Dsc2 – Desmocollin 2 in Rattus norvegicus

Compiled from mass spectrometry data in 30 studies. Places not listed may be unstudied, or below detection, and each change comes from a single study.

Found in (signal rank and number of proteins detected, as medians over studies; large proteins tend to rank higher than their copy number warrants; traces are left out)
  urine | no. 170 of 1900 (1 study)
  heart | no. 1200 of 4600 (5 studies, 570 to 2200)
  colon | no. 890 of 1800 (1 study)
  submandibular gland | no. 1500 of 4700 (1 study)
  right atrium | no. 2100 of 5700 (1 study)
  right ventricle | no. 2100 of 5300 (1 study)
  prostate | no. 1800 of 3900 (1 study)
  left atrium | no. 2200 of 5600 (1 study)
  heart left ventricle | no. 1700 of 3300 (4 studies, 960 to 2000)
  primitive heart tube | no. 2600 of 7100 (1 study)
  kidney | no. 2500 of 5100 (3 studies, 1400 to 3000)
  cardiomyocytes | no. 2400 of 4700 (2 studies, 2300 to 2600)
  liver | no. 2600 of 3900 (6 studies, 1100 to 2900)
  atrial cardiomyocytes | no. 2700 of 4400 (1 study)
  left ventricle | no. 3100 of 5400 (1 study)
  INS-1E cells | no. 4800 of 10000 (1 study)
  neurointermediate lobe of pituitary | no. 4700 of 7400 (2 studies, 4100 to 5300)

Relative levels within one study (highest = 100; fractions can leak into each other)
  right ventricle 100, right atrium 97, left atrium 81, left ventricle 35
  fractions of INS-1E cells: nucleus 100, membranes 89, whole 53, cytoplasm 18

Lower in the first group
  rat INS-1E insulinoma cells | thapsigargin 200 nM (16 h) vs untreated | 1.4x (n=2)
  liver of adult female Wistar rats | pregnancy (day 18 of gestation) vs non-pregnant | 1.6x (n=7)

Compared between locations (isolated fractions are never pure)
  Rattus norvegicus INS-1E cells | cytoplasm vs total lysate | 3.9x lower (n=3)
  Rattus norvegicus INS-1E cells | nucleus vs total lysate | 1.8x higher (n=3)
  Rattus norvegicus | kidney vs liver | quantified only in kidney (n=3)
  heart tissue of rats | left atrium vs left ventricle | 2.3x higher (n=3)
  Rattus norvegicus | lung vs kidney | quantified only in kidney (n=4)
  Rattus norvegicus | testis vs kidney | quantified only in kidney (n=4)